## Alpha-adducin (Add1), Mus musculus [Q9QYC0] (entries 1 to 266 of 533)

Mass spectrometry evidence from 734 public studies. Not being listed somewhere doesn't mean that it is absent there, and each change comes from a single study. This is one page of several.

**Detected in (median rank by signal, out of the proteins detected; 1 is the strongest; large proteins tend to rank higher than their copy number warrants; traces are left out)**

• liver endothelial cells	rank 140 of 4100 (1 study)
• cultured hippocampal neurons	rank 150 of 4400 (1 study)
• midbrain	rank 200 of 5100 (1 study)
• frontal cortex	rank 190 of 4200 (3 studies, 120 to 260)
• striatum	rank 220 of 4700 (11 studies, middle half 170 to 300)
• hippocampus	rank 210 of 4100 (47 studies, middle half 180 to 300)
• γδT17 cells	rank 280 of 6100 (1 study)
• cortex	rank 180 of 2500 (5 studies, 120 to 390)
• reticulocytes	rank 160 of 2000 (1 study)
• cerebral cortex	rank 250 of 4400 (16 studies, middle half 200 to 380)
• medial prefrontal cortex	rank 200 of 2400 (1 study)
• dentate gyrus	rank 260 of 3800 (2 studies, 190 to 320)
• brain	rank 280 of 4400 (46 studies, middle half 230 to 430)
• hippocampal neurons	rank 370 of 7300 (2 studies, 310 to 420)
• corpus callosum	rank 310 of 5100 (2 studies, 260 to 350)
• blood basophils	rank 270 of 3700 (1 study)
• circle of Willis	rank 280 of 4000 (1 study)
• thalamus	rank 330 of 5200 (2 studies, 320 to 330)
• retina	rank 270 of 3100 (15 studies, middle half 260 to 410)
• sciatic nerve	rank 390 of 6400 (5 studies, 160 to 470)
• cortico-hippocampal neurons	rank 310 of 3800 (1 study)
• neural retina	rank 400 of 6200 (2 studies, 290 to 520)
• prefrontal cortex	rank 390 of 5600 (4 studies, 220 to 3700)
• lens fiber cells	rank 250 of 2300 (1 study)
• cortical neurons (Mus musculus with West Nile virus)	rank 370 of 4800 (1 study)
• liver sinusoidal endothelial cells	rank 430 of 6500 (1 study)
• ventral tegmental area	rank 300 of 3200 (1 study)
• mixed forebrain culture	rank 310 of 3300 (1 study)
• nucleus accumbens	rank 230 of 1700 (4 studies, 150 to 300)
• hippocampal slice culture	rank 230 of 1800 (1 study)
• glomeruli	rank 570 of 9700 (1 study)
• forebrain	rank 410 of 4700 (2 studies, 170 to 640)
• peritoneal exudate cells	rank 420 of 4700 (1 study)
• motor cortex	rank 290 of 2100 (1 study)
• spinal cord	rank 370 of 3300 (6 studies, 220 to 560)
• MIN6 cells	rank 590 of 8300 (1 study)
• activated CD4+ T cells	rank 450 of 4600 (2 studies, 390 to 510)
• brainstem	rank 460 of 5000 (2 studies, 450 to 480)
• Purkinje cells	rank 340 of 2600 (1 study)
• peritoneal macrophages	rank 550 of 6800 (1 study)
• hypothalamus	rank 420 of 3900 (9 studies, middle half 280 to 530)
• cardiac outflow tract	rank 530 of 6200 (1 study)
• dorsal root ganglion	rank 610 of 7900 (3 studies, 600 to 700)
• cerebellum	rank 420 of 3500 (12 studies, middle half 280 to 430)
• spleen T cells	rank 410 of 3300 (1 study)
• naive CD4+ T cells	rank 430 of 3500 (4 studies, 310 to 500)
• primary neurons	rank 510 of 5000 (2 studies, 380 to 640)
• suprachiasmatic nucleus	rank 280 of 1500 (1 study)
• cortical neurons	rank 520 of 4900 (9 studies, middle half 440 to 560)
• caudate putamen	rank 290 of 1500 (1 study)
• ventral mesencephalon	rank 290 of 1500 (1 study)
• spleen B cells	rank 600 of 5900 (2 studies, 500 to 690)
• embryonic cerebral cortex	rank 630 of 6200 (2 studies, 520 to 740)
• dentate gyrus granule cell layer	rank 500 of 3700 (1 study)
• glomerular endothelial cells	rank 520 of 4000 (1 study)
• medial forebrain bundle	rank 310 of 1500 (1 study)
• hippocampal CA pyramidal cell layer	rank 510 of 3800 (1 study)
• trachea	rank 300 of 1300 (1 study)
• kidney tubules	rank 660 of 6100 (2 studies)
• skin fibroblasts	rank 630 of 5400 (1 study)
• olfactory bulb	rank 600 of 4800 (2 studies, 140 to 1100)
• naive CD8+ T cells	rank 610 of 4700 (2 studies, 500 to 710)
• peritoneal mast cells	rank 610 of 4700 (1 study)
• bone marrow neutrophils	rank 570 of 4000 (3 studies, 420 to 720)
• cecum	rank 600 of 4200 (1 study)
• orthotopic ovarian tumor	rank 280 of 930 (1 study)
• kidney glomerulus	rank 870 of 8800 (1 study)
• astrocytes	rank 800 of 6800 (2 studies, 550 to 1000)
• abscess interface (Mus musculus with Staphylococcus aureus)	rank 460 of 2200 (1 study)
• lung	rank 730 of 5000 (21 studies, middle half 560 to 880)
• spleen	rank 820 of 6300 (12 studies, middle half 680 to 990)
• inhibitory forebrain neurons	rank 640 of 3800 (1 study)
• induced regulatory T cells	rank 650 of 3800 (1 study)
• CD4+ T cells	rank 890 of 6600 (8 studies, middle half 720 to 1100)
• lung neutrophils	rank 700 of 4000 (2 studies, 680 to 730)
• B cells	rank 870 of 6000 (3 studies, 400 to 1400)
• cortical astrocytes	rank 930 of 6500 (1 study)
• MH22a cells	rank 910 of 6300 (1 study)
• right atrium	rank 850 of 5500 (2 studies, 760 to 950)
• dendritic cells	rank 270 of 560 (1 study)
• lung adenocarcinoma cells	rank 860 of 5500 (1 study)
• distal colon	rank 900 of 6000 (1 study)
• splenic CD4+ T cells	rank 480 of 1700 (1 study)
• mesangial cells	rank 690 of 3500 (1 study)
• neocortex	rank 850 of 5100 (1 study)
• back skin	rank 720 of 3600 (1 study)
• activated B cells	rank 1100 of 7800 (2 studies, 640 to 1500)
• kidney	rank 860 of 5100 (26 studies, middle half 780 to 1100)
• femur	rank 960 of 6200 (1 study)
• iKras PDAC cells	rank 870 of 5100 (1 study)
• small intestine epithelium	rank 810 of 4200 (2 studies, 790 to 830)
• forebrain excitatory neurons	rank 850 of 4700 (1 study)
• paw skin	rank 1000 of 6900 (2 studies, 940 to 1200)
• Hoxb8-derived neutrophils	rank 790 of 3900 (1 study)
• aorta	rank 800 of 4000 (4 studies, 570 to 1100)
• forepaw	rank 750 of 3500 (1 study)
• proximal colon	rank 1000 of 5900 (1 study)
• rod photoreceptors	rank 420 of 1100 (1 study)
• cortical cultures	rank 670 of 2700 (2 studies, 460 to 880)
• kidney abscess (Mus musculus with Staphylococcus aureus)	rank 600 of 2100 (1 study)
• neuroblastoma tumor	rank 1200 of 8200 (2 studies, 1000 to 1400)
• glomerulus	rank 860 of 4200 (5 studies, 680 to 1000)
• intestinal crypts	rank 810 of 3800 (2 studies, 530 to 1100)
• embryo head	rank 1100 of 7400 (1 study)
• somites	rank 1200 of 7500 (1 study)
• ileum	rank 810 of 3600 (2 studies, 780 to 840)
• left atrium	rank 990 of 5300 (2 studies, 920 to 1100)
• cochlea	rank 490 of 1300 (1 study)
• neural stem cells	rank 840 of 3700 (4 studies, 490 to 1900)
• brain endothelial cells	rank 760 of 3100 (7 studies, 320 to 1800)
• thoracic aorta	rank 920 of 4400 (2 studies, 560 to 1300)
• pelvis	rank 1100 of 6100 (1 study)
• bone marrow	rank 930 of 4400 (4 studies, 500 to 1400)
• bone marrow monocytes	rank 900 of 4100 (1 study)
• lens	rank 790 of 3100 (2 studies, 710 to 870)
• kidney cortex	rank 600 of 1700 (2 studies, 460 to 730)
• muscle stem cells	rank 1100 of 5900 (2 studies, 390 to 1800)
• colon epithelium (Mus musculus with Citrobacter rodentium)	rank 1200 of 6300 (1 study)
• cardiac endothelial cells	rank 690 of 2100 (1 study)
• CD8+ T cells	rank 1200 of 6500 (14 studies, middle half 730 to 1700)
• alveolar type 2 cells	rank 930 of 3700 (1 study)
• forearm bone	rank 1200 of 6400 (1 study)
• large intestine	rank 1300 of 7300 (1 study)
• hippocampal graft (Homo sapiens with Mus musculus)	rank 1300 of 7600 (1 study)
• anterior presomitic mesoderm	rank 1300 of 7500 (1 study)
• cone photoreceptors	rank 520 of 1100 (1 study)
• blood progenitor cells	rank 1400 of 8300 (1 study)
• posterior presomitic mesoderm	rank 1300 of 7400 (1 study)
• cortical cultures (Mus musculus with Human alphaherpesvirus 1)	rank 1000 of 4100 (1 study)
• intestinal organoids	rank 1100 of 4600 (3 studies, 980 to 1300)
• cerebral microvessels	rank 750 of 2300 (1 study)
• lung endothelial cells	rank 480 of 900 (1 study)
• blood myeloid cells	rank 1200 of 6000 (1 study)
• tail tendon	rank 780 of 2300 (1 study)
• tendon	rank 890 of 3000 (2 studies, 720 to 1100)
• jejunum	rank 1300 of 6700 (2 studies, 1100 to 1600)
• T-cell blasts	rank 1100 of 4100 (1 study)
• synovial fluid	rank 730 of 2000 (1 study)
• intestine	rank 1500 of 7600 (3 studies, 820 to 1700)
• preCFU-E bone marrow progenitors	rank 1100 of 4400 (1 study)
• colon enterocytes	rank 650 of 1500 (1 study)
• TtT/GF cells	rank 750 of 2000 (1 study)
• diaphragm	rank 1300 of 6100 (1 study)
• aortic root	rank 840 of 2400 (1 study)
• colon (Mus musculus with Citrobacter rodentium)	rank 1200 of 4700 (1 study)
• back skin dermis	rank 740 of 1900 (1 study)
• brown adipose tissue	rank 1200 of 4500 (10 studies, middle half 930 to 1300)
• ovary	rank 1400 of 6900 (2 studies, 1100 to 1800)
• colon	rank 1000 of 3400 (11 studies, middle half 990 to 1200)
• lung tumor	rank 1200 of 5000 (2 studies, 940 to 1500)
• C2C12 cells	rank 1500 of 7200 (1 study)
• spinal cord stem cell cultures	rank 1300 of 4900 (1 study)
• natural killer cells	rank 1200 of 4600 (2 studies, 1000 to 1400)
• gonadal adipose tissue	rank 1500 of 6400 (1 study)
• subcutaneous adipose tissue	rank 1500 of 6200 (2 studies, 1300 to 1600)
• ear dermis	rank 820 of 2000 (1 study)
• head	rank 1400 of 5800 (1 study)
• mIMCD-3 cells	rank 1300 of 5100 (2 studies, 1200 to 1500)
• cortical thymic epithelial cells	rank 1000 of 2900 (1 study)
• thymus	rank 1700 of 7800 (3 studies, 1400 to 1800)
• calvaria	rank 1300 of 4600 (1 study)
• colon absorptive progenitor cells	rank 760 of 1600 (1 study)
• nucleus pulposus	rank 1200 of 4300 (1 study)
• neural progenitor cells	rank 1300 of 4600 (2 studies, 540 to 2000)
• stomach	rank 1700 of 7700 (3 studies, 1300 to 1700)
• preMegE bone marrow progenitors	rank 1200 of 4200 (1 study)
• hepatoma cells	rank 1800 of 8600 (1 study)
• subcutaneous white adipose tissue	rank 1500 of 6100 (3 studies, 1300 to 1700)
• activated splenocytes	rank 1400 of 5000 (1 study)
• bEnd.3 cells	rank 1400 of 5300 (2 studies, 1200 to 1600)
• Th17 cells	rank 1500 of 6000 (1 study)
• pancreatic epithelial cells	rank 1400 of 5400 (1 study)
• epididymal white adipose tissue	rank 1300 of 4800 (5 studies, 690 to 2000)
• NIH-3T3 cells	rank 1400 of 4900 (7 studies, 670 to 2500)
• visceral adipose tissue	rank 1600 of 6300 (2 studies, 1400 to 1700)
• small cell lung cancer cells	rank 1500 of 5700 (1 study)
• adipose tissue	rank 1600 of 6500 (1 study)
• kidney medullary cells	rank 1300 of 4200 (1 study)
• superior mesenteric artery	rank 980 of 2400 (1 study)
• bone marrow inflammatory monocytes	rank 1600 of 6700 (1 study)
• colon crypt stem cells	rank 800 of 1600 (1 study)
• marginal zone B cells	rank 1500 of 4900 (1 study)
• Neuro-2a cells	rank 1700 of 6900 (3 studies, 780 to 3000)
• splenic marginal zone B cells	rank 1500 of 4900 (1 study)
• leukemia stem cells	rank 1600 of 6100 (2 studies, 1400 to 1900)
• cecal submucosal edema	rank 960 of 2100 (1 study)
• colon epithelial cells	rank 1400 of 4700 (5 studies, 940 to 1900)
• spermatogonia	rank 1800 of 7300 (1 study)
• sublingual gland	rank 1300 of 3900 (1 study)
• intestinal epithelial cells	rank 1800 of 7300 (1 study)
• podocytes	rank 1600 of 5500 (2 studies, 1400 to 1700)
• bone marrow pro/pre-B cells	rank 1400 of 4200 (1 study)
• pericytes	rank 1500 of 5000 (1 study)
• small intestine	rank 1700 of 6000 (2 studies, 1400 to 2000)
• gonadal white adipocytes	rank 1900 of 7600 (1 study)
• small mesenteric artery	rank 720 of 1100 (1 study)
• MutuDC cells	rank 1800 of 6400 (1 study)
• submandibular gland	rank 1400 of 3900 (1 study)
• T cells	rank 1600 of 5100 (4 studies, 700 to 2100)
• spinal cord neural stem cells	rank 1600 of 5400 (1 study)
• AML cells	rank 1700 of 5600 (1 study)
• skin	rank 1100 of 2700 (3 studies, 870 to 1500)
• alveolar macrophages	rank 1400 of 4000 (1 study)
• cytotoxic T cells	rank 1800 of 6600 (5 studies, 940 to 2100)
• 3T3-L1 adipocytes	rank 1200 of 3000 (1 study)
• testis	rank 1700 of 5500 (8 studies, middle half 1200 to 1900)
• right ventricle	rank 1600 of 4900 (3 studies, 1300 to 1700)
• prostate	rank 1300 of 3100 (2 studies, 1100 to 1500)
• cortical GFP-negative cells	rank 1400 of 3900 (2 studies, 1400 to 1500)
• MEF cells	rank 1700 of 5100 (1 study)
• heart left ventricle	rank 1400 of 3500 (4 studies, 770 to 1700)
• fetal liver HSPCs	rank 1400 of 3800 (1 study)
• gastric epithelial cells	rank 1600 of 4400 (1 study)
• spinal cord macrophages	rank 2100 of 8400 (1 study)
• heart	rank 1500 of 4000 (26 studies, middle half 1100 to 1700)
• retinal progenitor cells	rank 1600 of 4700 (1 study)
• mast cells	rank 1900 of 6600 (1 study)
• macrophages	rank 1800 of 5500 (2 studies, 1500 to 2200)
• fibroblasts	rank 2000 of 6400 (2 studies, 1500 to 2400)
• AML12 cells	rank 1600 of 4100 (3 studies, 1600 to 1800)
• colonic mucus	rank 980 of 1500 (1 study)
• embryo	rank 1900 of 5400 (2 studies, 1500 to 2200)
• lymph node fibroblastic reticular cells	rank 1300 of 2800 (1 study)
• late 1-cell embryo	rank 1900 of 5200 (2 studies, 1600 to 2100)
• lymph node T cells	rank 2200 of 7000 (1 study)
• skeletal muscle	rank 1600 of 3800 (9 studies, middle half 1500 to 1800)
• kidney (Mus musculus with Mouse kidney parvovirus)	rank 1200 of 2100 (1 study)
• left ventricle	rank 1800 of 4900 (4 studies, 1400 to 2000)
• liver-recruited macrophages	rank 1800 of 4600 (1 study)
• microglia	rank 2000 of 6000 (9 studies, middle half 1800 to 2100)
• NSC-34 cells	rank 2100 of 6300 (1 study)
• pancreatic islets	rank 2200 of 7200 (4 studies, 1900 to 2900)
• spermatocytes	rank 2200 of 7000 (1 study)
• pancreatic cancer cells	rank 2300 of 7100 (1 study)
• Th2 cells	rank 2300 of 7200 (2 studies, 2100 to 2400)
• LM3 cells	rank 2100 of 5800 (1 study)
• cerebrospinal fluid	rank 1200 of 2000 (2 studies, 950 to 1500)
• CGR8 cells	rank 2100 of 6000 (1 study)
• muscle-tendon junction	rank 1600 of 3400 (1 study)
• E0771 cells	rank 2100 of 6000 (1 study)
• pancreatic cancer organoids	rank 2000 of 5100 (1 study)
• MII oocytes	rank 2000 of 5200 (2 studies, 1700 to 2300)
• tenocytes	rank 2200 of 6200 (1 study)
• soleus muscle	rank 2000 of 4800 (5 studies, 1200 to 2300)
• bone marrow-derived macrophages	rank 2300 of 6200 (8 studies, middle half 1700 to 2800)
• full-grown oocytes	rank 1800 of 3800 (2 studies, 1600 to 1900)
• activated T cells	rank 1400 of 2300 (1 study)
• pancreas	rank 2500 of 7400 (2 studies, 2400 to 2600)
• Ba/F3 cells	rank 2000 of 4900 (3 studies, 1400 to 2200)
• tibialis anterior muscle	rank 1600 of 3000 (1 study)
• KP-1 cells	rank 1800 of 3600 (1 study)
• bone marrow-derived dendritic cells	rank 1700 of 3200 (1 study)
• Hoxb8 progenitor cells	rank 2100 of 4800 (1 study)
• cardiomyocytes	rank 2300 of 5800 (2 studies, 2300 to 2400)
• embryonic fibroblasts	rank 2200 of 5300 (24 studies, middle half 2000 to 2500)
• granulosa cells	rank 1700 of 3200 (1 study)
• lung fibroblasts	rank 2600 of 7100 (1 study)
• CLU177 cells	rank 2000 of 4100 (1 study)
• gastrocnemius muscle	rank 2200 of 4700 (2 studies, 1900 to 2500)
• heart infarct border zone	rank 1700 of 2900 (1 study)
• cultured microglia	rank 2700 of 7000 (1 study)
• Y1 cells	rank 1900 of 3400 (1 study)
• pluripotent stem cells	rank 2700 of 7000 (1 study)
• late 2-cell embryo	rank 2300 of 5200 (2 studies, 2300 to 2400)
• BV-2 cells	rank 2800 of 7100 (2 studies, 2100 to 3500)
• muscle	rank 1900 of 3500 (1 study)